**Small polar metabolites in the liver of adult zebrafish raised in autoclaved water**

Livers were taken from adult zebrafish kept in autoclaved facility water, the untreated arm of a study on gut microbiota depletion and fatty liver. The tissue was ground frozen, extracted in cold methanol, acetonitrile and water, and profiled by HILIC LC-MS in negative ion mode. In this model, sorbitol reaching the liver is converted to fructose 1-phosphate, which activates glucokinase.

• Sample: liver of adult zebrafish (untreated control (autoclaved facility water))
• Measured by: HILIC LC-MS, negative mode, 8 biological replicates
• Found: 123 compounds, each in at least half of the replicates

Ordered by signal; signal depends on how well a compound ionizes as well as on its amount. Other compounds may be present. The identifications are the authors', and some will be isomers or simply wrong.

| Rank | Compound |
| --- | --- |
| 1 | Taurine |
| 2 | Malic acid |
| 3 | Citric acid |
| 4 | Glutathione |
| 5 | Lactic acid |
| 6 | Glutamic acid |
| 7 | Aspartic acid |
| 8 | Alanine |
| 9 | Leucine |
| 10 | Fumaric acid |
| 11 | Glycerol 3-phosphate |
| 12 | beta-Glycerophosphoric acid |
| 13 | Hexose phosphate |
| 14 | Ascorbic acid |
| 15 | Galactose 1-phosphate |
| 16 | Mannose 6-phosphate |
| 17 | Oxalic acid |
| 18 | Succinic acid |
| 19 | Methylmalonic acid |
| 20 | Pyroglutamic acid |
| 21 | 2-Hydroxybutyric acid |
| 22 | Isoleucine |
| 23 | Valine |
| 24 | 2-Oxoglutaric acid |
| 25 | IMP |
| 26 | Phenylalanine |
| 27 | UDP-N-acetylhexosamine |
| 28 | Uric acid |
| 29 | UDP-glucuronic acid |
| 30 | Nicotinamide |
| 31 | Citramalic acid |
| 32 | Phosphoethanolamine |
| 33 | 2-Hydroxyglutaric acid |
| 34 | ADP |
| 35 | UMP |
| 36 | Isocitric acid |
| 37 | Asparagine |
| 38 | 2-Phosphoglyceric acid |
| 39 | 3-Phosphoglyceric acid |
| 40 | Gluconic acid |
| 41 | Histidine |
| 42 | 4-Hydroxybenzaldehyde |
| 43 | 3-Hydroxybenzaldehyde |
| 44 | Benzoic acid |
| 45 | Serine |
| 46 | Pantothenic acid |
| 47 | Proline |
| 48 | Uracil |
| 49 | Threonine |
| 50 | Allothreonine |
| 51 | Tyrosine |
| 52 | Maleic acid |
| 53 | Aminoisobutyric acid |
| 54 | GABA |
| 55 | GMP |
| 56 | Phosphoenolpyruvic acid |
| 57 | 3-Dehydroshikimic acid |
| 58 | Raffinose |
| 59 | Tryptophan |
| 60 | Maltose |
| 61 | N-Acetylneuraminic acid |
| 62 | Cellobiose |
| 63 | Melibiose |
| 64 | Ribose 5-phosphate |
| 65 | Sucrose |
| 66 | Methionine |
| 67 | Glucose |
| 68 | 3-Sulfinoalanine |
| 69 | Triose phosphate |
| 70 | Glycerol |
| 71 | N-Methylglutamic acid |
| 72 | Glycine |
| 73 | Fructose |
| 74 | ADP-ribose |
| 75 | 2-Methoxyethanol |
| 76 | Homovanillic acid or Hydroxyphenyllactic acid |
| 77 | Lumichrome |
| 78 | Stachyose |
| 79 | Methyl galactoside |
| 80 | N-Acetylasparagine |
| 81 | Tartaric acid |
| 82 | Quinolinic acid |
| 83 | N-Formylglycine |
| 84 | Uridine |
| 85 | S-Adenosylhomocysteine |
| 86 | CMP |
| 87 | myo-Inositol |
| 88 | Cysteic acid |
| 89 | Methylglyoxal |
| 90 | Acrylic acid |
| 91 | Sorbitol |
| 92 | Galactitol |
| 93 | Arginine |
| 94 | Arabinose |
| 95 | N-Acetylmethionine |
| 96 | Azelaic acid |
| 97 | trans-Aconitic acid |
| 98 | Hypotaurine |
| 99 | Xylose |
| 100 | CDP-Ethanolamine |
| 101 | 3-(2-Hydroxyphenyl)propanoic acid |
| 102 | 2-Methylpropanal |
| 103 | 3,4-Dihydroxybenzoic acid |
| 104 | Xylitol |
| 105 | Arabitol |
| 106 | Mevalonic acid |
| 107 | Anserine |
| 108 | Lysine |
| 109 | 3-Methoxy-4-hydroxyphenylglycol |
| 110 | Erythritol |
| 111 | Threitol |
| 112 | Thymine |
| 113 | Gluconolactone |
| 114 | 3-Hydroxybenzoic acid |
| 115 | Glucaric acid |
| 116 | Dihydrouracil |
| 117 | AMP |
| 118 | Ornithine |
| 119 | N6-Isopentenyladenine |
| 120 | N-Acetylleucine |
| 121 | 2-Hydroxy-4-(methylthio)butyric acid |
| 122 | N-Acetylphenylalanine |
| 123 | Psicose |

Taurine leads, followed by malate, citrate and glutathione. Sugar phosphates and UDP-glucuronic acid, which are tied to hepatic carbohydrate handling and glucuronidation, rank fairly high. The hexose phosphate entries are isomers that the method does not separate.